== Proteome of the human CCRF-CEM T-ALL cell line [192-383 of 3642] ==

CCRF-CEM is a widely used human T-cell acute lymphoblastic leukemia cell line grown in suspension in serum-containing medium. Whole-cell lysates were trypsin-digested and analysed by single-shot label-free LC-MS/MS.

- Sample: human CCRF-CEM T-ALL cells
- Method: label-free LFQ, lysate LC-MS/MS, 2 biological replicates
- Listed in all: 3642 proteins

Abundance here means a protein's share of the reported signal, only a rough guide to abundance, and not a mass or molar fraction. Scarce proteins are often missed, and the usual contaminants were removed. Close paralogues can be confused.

Gene name	Protein	Share (%)
CACYBP	Calcyclin-binding protein	0.1
MYL6	Myosin light polypeptide 6	0.1
CAPZB	F-actin-capping protein subunit beta	0.099
RPS13	Small ribosomal subunit protein uS15	0.098
MDH1	Malate dehydrogenase, cytoplasmic	0.098
DYNC1H1	Cytoplasmic dynein 1 heavy chain 1	0.098
ACTN4/ACTN3	Alpha-actinin-4	0.097
RPL30	Large ribosomal subunit protein eL30	0.097
YARS1	Tyrosine--tRNA ligase, cytoplasmic	0.097
PTGES3	Prostaglandin E synthase 3	0.097
TPM4	Tropomyosin alpha-4 chain	0.097
MCM3	DNA replication licensing factor MCM3	0.096
PPIB	Peptidyl-prolyl cis-trans isomerase B	0.096
MCM5	DNA replication licensing factor MCM5	0.096
ARHGDIA	Rho GDP-dissociation inhibitor 1	0.095
TUBB2A	Tubulin beta-2A chain	0.095
PRPF19	Pre-mRNA-processing factor 19	0.095
H2AZ2/H2AZ1	Histone H2A.V	0.094
ACLY	ATP-citrate synthase	0.093
PARP1	Poly [ADP-ribose] polymerase 1	0.093
EIF2S3/EIF2S3B	Eukaryotic translation initiation factor 2 subunit 3	0.093
ANP32A/ANP32D/ANP32CP	Acidic leucine-rich nuclear phosphoprotein 32 family member A	0.093
YWHAQ	14-3-3 protein theta	0.092
RPS19	Small ribosomal subunit protein eS19	0.092
ST13/ST13P4/ST13P5	Hsc70-interacting protein	0.091
ELAVL1/ELAVL2/ELAVL4	ELAV-like protein 1	0.091
RPS16	Small ribosomal subunit protein uS9	0.091
RPS11	Small ribosomal subunit protein uS17	0.09
PSAT1	Phosphoserine aminotransferase	0.09
RPS6	Small ribosomal subunit protein eS6	0.09
SF3B3	Splicing factor 3B subunit 3	0.09
RBBP4	Histone-binding protein RBBP4	0.089
SF3B1	Splicing factor 3B subunit 1	0.089
SRSF3	Serine/arginine-rich splicing factor 3	0.089
SNRNP200	U5 small nuclear ribonucleoprotein 200 kDa helicase	0.088
FBL	rRNA 2'-O-methyltransferase fibrillarin	0.088
ALYREF	THO complex subunit 4	0.088
GART	Trifunctional purine biosynthetic protein adenosine-3	0.087
IPO5	Importin-5	0.087
TXN	Thioredoxin	0.086
SND1	Staphylococcal nuclease domain-containing protein 1	0.086
DARS1	Aspartate--tRNA ligase, cytoplasmic	0.086
HNRNPA0	Heterogeneous nuclear ribonucleoprotein A0	0.084
SUPT16H	FACT complex subunit SPT16	0.083
CAD/CPS1	Multifunctional protein CAD	0.083
RPL10/RPL10L	Large ribosomal subunit protein uL16	0.083
PRPF8	Pre-mRNA-processing-splicing factor 8	0.083
RPL17	Large ribosomal subunit protein uL22	0.083
GMPS	GMP synthase [glutamine-hydrolyzing]	0.082
MYH10	Myosin-10	0.082
RBMX/RBMXL2/RCOR2	RNA-binding motif protein, X chromosome	0.081
RUVBL1	RuvB-like 1	0.08
MYL12A/MYL12B/MYL9	Myosin regulatory light chain 12A	0.08
FUBP1	Far upstream element-binding protein 1	0.08
PRMT1/PRMT8	Protein arginine N-methyltransferase 1	0.08
SNRPD3	Small nuclear ribonucleoprotein Sm D3	0.08
GOT2	Aspartate aminotransferase, mitochondrial	0.08
DDB1	DNA damage-binding protein 1	0.08
DUT	Deoxyuridine 5'-triphosphate nucleotidohydrolase, mitochondrial	0.079
PRDX6	Peroxiredoxin-6	0.079
CBX3	Chromobox protein homolog 3	0.079
MYO1G	Unconventional myosin-Ig	0.078
RPL21	Large ribosomal subunit protein eL21	0.078
RUVBL2	RuvB-like 2	0.077
TOP1	DNA topoisomerase 1	0.077
G3BP1	Ras GTPase-activating protein-binding protein 1	0.077
SSRP1	FACT complex subunit SSRP1	0.077
VDAC2	Non-selective voltage-gated ion channel VDAC2	0.076
DDX3X/DDX4	ATP-dependent RNA helicase DDX3X	0.076
SF3B2	Splicing factor 3B subunit 2	0.076
RPL23	Large ribosomal subunit protein uL14	0.075
RPS14	Small ribosomal subunit protein uS11	0.075
HSPH1	Heat shock protein 105 kDa	0.074
TPT1/TPT1P8	Translationally-controlled tumor protein	0.074
CCT6A	T-complex protein 1 subunit zeta	0.074
RPL9	Large ribosomal subunit protein uL6	0.073
IARS1	Isoleucine--tRNA ligase, cytoplasmic	0.073
RAC1	Ras-related C3 botulinum toxin substrate 1	0.073
NUDC	Nuclear migration protein nudC	0.073
DHX15	ATP-dependent RNA helicase DHX15	0.073
PFKP	ATP-dependent 6-phosphofructokinase, platelet type	0.072
SLC3A2	Amino acid transporter heavy chain SLC3A2	0.071
RPS25	Small ribosomal subunit protein eS25	0.07
EEF1B2	Elongation factor 1-beta	0.07
PAK2	Serine/threonine-protein kinase PAK 2	0.07
RPL8	Large ribosomal subunit protein uL2	0.069
TALDO1	Transaldolase	0.069
ARF1/ARF3	ADP-ribosylation factor 1	0.069
TUFM	Elongation factor Tu, mitochondrial	0.068
SEPTIN6	Septin-6	0.068
EIF3A	Eukaryotic translation initiation factor 3 subunit A	0.068
PPP2R1A	Serine/threonine-protein phosphatase 2A 65 kDa regulatory subunit A alpha isoform	0.068
SEPTIN9	Septin-9	0.068
RPS21	Small ribosomal subunit protein eS21	0.068
GLUD1/GLUD2	Glutamate dehydrogenase 1, mitochondrial	0.067
RPL14	Large ribosomal subunit protein eL14	0.067
ILF2	Interleukin enhancer-binding factor 2	0.067
TPR	Nucleoprotein TPR	0.066
CHD4	Chromodomain-helicase-DNA-binding protein 4	0.066
VARS1	Valine--tRNA ligase	0.066
SHMT2	Serine hydroxymethyltransferase, mitochondrial	0.066
RPS15A	Small ribosomal subunit protein uS8	0.066
SNRPD2	Small nuclear ribonucleoprotein Sm D2	0.066
SRSF1	Serine/arginine-rich splicing factor 1	0.065
SET	Protein SET	0.065
RBBP7	Histone-binding protein RBBP7	0.064
PDIA4	Protein disulfide-isomerase A4	0.064
SUB1	Activated RNA polymerase II transcriptional coactivator p15	0.064
CAND1/CAND2	Cullin-associated NEDD8-dissociated protein 1	0.064
HMGCS1/HMGCS2	Hydroxymethylglutaryl-CoA synthase, cytoplasmic	0.064
NHERF1	Na(+)/H(+) exchange regulatory cofactor NHE-RF1	0.064
EIF2S1	Eukaryotic translation initiation factor 2 subunit 1	0.063
SEPTIN7/SEPTIN14	Septin-7	0.063
RPS20	Small ribosomal subunit protein uS10	0.063
RPL11	Large ribosomal subunit protein uL5	0.062
FKBP1A	Peptidyl-prolyl cis-trans isomerase FKBP1A	0.062
HNRNPDL	Heterogeneous nuclear ribonucleoprotein D-like	0.062
ACTR3/ACTR3B/ACTR3C	Actin-related protein 3	0.061
PSME2	Proteasome activator complex subunit 2	0.061
DDX21	Nucleolar RNA helicase 2	0.061
SNRPF	Small nuclear ribonucleoprotein F	0.06
PHB1	Prohibitin 1	0.06
HNRNPR	Heterogeneous nuclear ribonucleoprotein R	0.06
EIF3B	Eukaryotic translation initiation factor 3 subunit B	0.06
GNAI2	Guanine nucleotide-binding protein G(i) subunit alpha-2	0.06
FDPS	Farnesyl pyrophosphate synthase	0.06
XPO1	Exportin-1	0.06
H2AC6/H2AC25/H2AC4	Histone H2A type 1-C	0.06
NACA/NACA4P	Nascent polypeptide-associated complex subunit alpha	0.059
ATP1A1/ATP1A2/ATP1A4/…	Sodium/potassium-transporting ATPase subunit alpha-1	0.059
RPL23A	Large ribosomal subunit protein uL23	0.058
HNRNPUL2	Heterogeneous nuclear ribonucleoprotein U-like protein 2	0.058
PPP1CA	Serine/threonine-protein phosphatase PP1-alpha catalytic subunit	0.058
CAP1/CAP2	Adenylyl cyclase-associated protein 1	0.058
RPL18A	Large ribosomal subunit protein eL20	0.058
PPP2CA	Serine/threonine-protein phosphatase 2A catalytic subunit alpha isoform	0.058
HYOU1/TEX15	Hypoxia up-regulated protein 1	0.058
PSMD2	26S proteasome non-ATPase regulatory subunit 2	0.057
CANX	Calnexin	0.057
TBCA	Tubulin-specific chaperone A	0.057
RRM1	Ribonucleoside-diphosphate reductase large subunit	0.057
EIF4A3	Eukaryotic initiation factor 4A-III	0.056
ESD	S-formylglutathione hydrolase	0.056
HSPA1B/HSPA1A	Heat shock 70 kDa protein 1B	0.056
EFTUD2	116 kDa U5 small nuclear ribonucleoprotein component	0.056
SNRPB	Small nuclear ribonucleoprotein-associated proteins B and B'	0.055
PSMA5	Proteasome subunit alpha type-5	0.055
HNRNPH3	Heterogeneous nuclear ribonucleoprotein H3	0.055
PRKCSH	Glucosidase 2 subunit beta	0.054
RPL32	Large ribosomal subunit protein eL32	0.054
RPN1	Dolichyl-diphosphooligosaccharide--protein glycosyltransferase subunit 1	0.054
RPL35	Large ribosomal subunit protein uL29	0.053
ERH	Enhancer of rudimentary homolog	0.053
UPF1	Regulator of nonsense transcripts 1	0.053
TARS1	Threonine--tRNA ligase 1, cytoplasmic	0.052
CDK1/CDK3/CDK15/…	Cyclin-dependent kinase 1	0.052
PSMA7/PSMA8	Proteasome subunit alpha type-7	0.052
EIF3C	Eukaryotic translation initiation factor 3 subunit C	0.052
PSMA6	Proteasome subunit alpha type-6	0.052
SRSF7	Serine/arginine-rich splicing factor 7	0.052
SF3A1	Splicing factor 3A subunit 1	0.052
GNB1/GNB3	Guanine nucleotide-binding protein G(I)/G(S)/G(T) subunit beta-1	0.052
NOP56	Nucleolar protein 56	0.052
PNP	Purine nucleoside phosphorylase	0.051
PSMD1	26S proteasome non-ATPase regulatory subunit 1	0.051
RHOA/RHOB	Transforming protein RhoA	0.05
DNAJA1	DnaJ homolog subfamily A member 1	0.05
DDX6	Probable ATP-dependent RNA helicase DDX6	0.05
PTPRC	Receptor-type tyrosine-protein phosphatase C	0.05
RPS5	Small ribosomal subunit protein uS7	0.05
GARS1	Glycine--tRNA ligase	0.049
KARS1	Lysine--tRNA ligase	0.049
EIF4G1/C7orf57	Eukaryotic translation initiation factor 4 gamma 1	0.049
COPA	Coatomer subunit alpha	0.049
LARS1	Leucine--tRNA ligase, cytoplasmic	0.049
IQGAP1	Ras GTPase-activating-like protein IQGAP1	0.048
MAT2A/MAT1A	S-adenosylmethionine synthase isoform type-2	0.048
PHB2	Prohibitin-2	0.048
ARPC1B	Actin-related protein 2/3 complex subunit 1B	0.048
OLA1	Obg-like ATPase 1	0.048
SLC25A3	Solute carrier family 25 member 3	0.048
RPL38	Large ribosomal subunit protein eL38	0.048
RPS28	Small ribosomal subunit protein eS28	0.047
RPL36	Large ribosomal subunit protein eL36	0.047
LUC7L2	Putative RNA-binding protein Luc7-like 2	0.047
BUB3	Mitotic checkpoint protein BUB3	0.047
RPL15	Large ribosomal subunit protein eL15	0.046
APEX1	DNA repair nuclease/redox regulator APEX1	0.046
ACTR2	Actin-related protein 2	0.046
RPL24	Large ribosomal subunit protein eL24	0.046
UHRF1	E3 ubiquitin-protein ligase UHRF1	0.046
SERBP1	SERPINE1 mRNA-binding protein 1	0.045